1,2-dihydroxy-3-keto-5-methylthiopentene dioxygenase (ADI1), Chlorocebus sabaeus

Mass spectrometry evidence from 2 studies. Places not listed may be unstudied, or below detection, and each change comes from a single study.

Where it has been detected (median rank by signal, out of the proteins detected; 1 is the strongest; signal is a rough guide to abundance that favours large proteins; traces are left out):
• Vero E6 cells (Chlorocebus sabaeus with Severe acute respiratory syndrome coronavirus 2)	no. 2900 of 6100 (1 study)
• Vero E6 cells	no. 3400 of 6100 (1 study)
• COS-7 cells	no. 4200 of 7900 (1 study)